Title: Mus musculus Banp, Protein BANP

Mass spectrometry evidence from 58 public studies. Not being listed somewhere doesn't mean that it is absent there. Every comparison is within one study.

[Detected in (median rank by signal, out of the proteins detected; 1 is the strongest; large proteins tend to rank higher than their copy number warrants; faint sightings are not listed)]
• fetal liver HSPCs: rank 1500 of 3800 (1 study)
• Th17 cells: rank 2300 of 6000 (1 study)
• ML-1 cells: rank 2900 of 7000 (1 study)
• brown adipose tissue: rank 3200 of 7000 (2 studies, 3000 to 3300)
• CD4+ T cells: rank 3400 of 7400 (3 studies, 1400 to 4100)
• B cells: rank 3400 of 7000 (2 studies, 2600 to 4100)
• hepatoma cells: rank 4200 of 8600 (1 study)
• CD8+ T cells: rank 3800 of 7100 (3 studies, 600 to 3900)
• embryonic fibroblasts: rank 4300 of 9000 (1 study)
• astrocytes: rank 3600 of 6200 (1 study)
• visceral adipose tissue: rank 4400 of 8700 (1 study)
• retinal progenitor cells: rank 3300 of 4700 (1 study)
• subcutaneous adipose tissue: rank 4500 of 8700 (1 study)
• blood myeloid cells: rank 3800 of 6000 (1 study)
• embryonic stem cells: rank 4000 of 6500 (10 studies, middle half 3300 to 4800)
• IMG microglial cells: rank 4500 of 8100 (1 study)
• colon epithelial cells: rank 4500 of 7700 (1 study)
• muscle stem cells: rank 4300 of 6900 (1 study)
• colon epithelium (Mus musculus with Citrobacter rodentium): rank 4200 of 6300 (1 study)
• microglia: rank 4800 of 8300 (2 studies, 3500 to 6000)
• B16-F10 cells: rank 4700 of 7400 (1 study)
• lymph node T cells: rank 4600 of 7000 (1 study)
• lung fibroblasts: rank 4700 of 7100 (1 study)
• T cells: rank 4600 of 6800 (2 studies, 4000 to 5100)
• kidney glomerulus: rank 5300 of 8800 (1 study)
• spinal cord stem cell cultures: rank 5000 of 7700 (1 study)
• glomerulus: rank 5000 of 7400 (2 studies, 4400 to 5600)
• pluripotent stem cells: rank 4900 of 7000 (1 study)
• thymus: rank 5200 of 7900 (2 studies, 5100 to 5300)
• Th2 cells: rank 5100 of 7200 (1 study)
• glomeruli: rank 6300 of 9700 (1 study)

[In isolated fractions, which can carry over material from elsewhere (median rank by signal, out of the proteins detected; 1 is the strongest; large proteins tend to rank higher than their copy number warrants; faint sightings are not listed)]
• C2C12 cells, nucleus: rank 1700 of 5800 (1 study)

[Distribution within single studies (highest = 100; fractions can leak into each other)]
• microglia 100, BV-2 cells 8, cultured microglia 6
• fractions of neural stem cells: nucleus 100, whole 28

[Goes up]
• mouse embryonic fibroblasts and early iPSC colonies during reprogramming with Yamanaka factors | CYLD-deficient vs wild-type, day 3 of reprogramming | 1.8x (n=3)
• mouse embryonic fibroblasts and early iPSC colonies during reprogramming with Yamanaka factors | CYLD-deficient vs wild-type, day 4 of reprogramming | 2.2x (n=3)
• intestinal epithelial cells isolated from the colon of mice | wild-type Citrobacter rodentium infection vs uninfected | 1.3x (n=2)
• mouse MBEC4 brain microvascular endothelial cells | low arginine vs normal arginine medium, both with DMSO | 1.5x (n=3)
• pancreas of mice | cerulein-induced acute pancreatitis vs sham | 1.8x (n=6)
• sorted male germ cells from mouse testis | zygotene vs leptotene spermatocytes | 2.2x (n=3)

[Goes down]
• primary B cells from mouse lymph nodes | activated vs naive | 3.1x (n=3)
• CD19+ B cells sorted from lymph nodes of adult C57BL/6 mice | LPS and IL-4 (24 h) vs naive | 1.7x (n=3)
• B cells purified from lymph nodes of adult C57BL/6 mice | anti-CD40 (40 h) vs naive | 1.8x (n=3)
• B cells purified from lymph nodes of adult C57BL/6 mice | anti-CD40 + IL-4 (40 h) vs naive | 1.8x (n=3)
• B cells purified from lymph nodes of adult C57BL/6 mice | anti-IgM + anti-CD40 (40 h) vs naive | 2.3x (n=3)
• B cells purified from lymph nodes of adult C57BL/6 mice | anti-IgM + anti-CD40 + IL-4 (40 h) vs naive | 1.9x (n=3)
• mouse cytotoxic T lymphocytes (CD8+ effector T cells) expanded in culture | anti-CD3 restimulation (4.5 h) vs IL-2 maintained unstimulated, both untreated | 1.8x (n=4)
• kidney of C57BL/6J mice | 4 weeks vs 1 week of age | 2.2x (n=10)
• oocyte-like cells (mini-oocytes) induced in culture from mouse embryonic stem cells vs fully grown oocytes collected from ovaries of mice | 4F mini-oocytes (day 21) vs in vivo fully grown oocytes | 2x (n=3)
• oocyte-like cells (mini-oocytes) induced in culture from mouse embryonic stem cells vs fully grown oocytes collected from ovaries of mice | 8F mini-oocytes (day 21) vs in vivo fully grown oocytes | 2.7x (n=3)

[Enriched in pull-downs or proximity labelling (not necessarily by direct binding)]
• immunoprecipitates from brain hemispheres of newborn (P0) mice | anti-MYT1L pull-down vs IgG control, in homozygous Myt1l mutant mice | 2.2x (n=3)

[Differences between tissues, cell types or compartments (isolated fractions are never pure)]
• Mus musculus | cTECs vs mTECs | 1.6x lower (n=3)
• mouse neural stem cells | nucleus vs whole cell input | 3.6x higher (n=4)
• mouse neural stem cells | nucleus vs cytosol | quantified only in nucleus (n=4)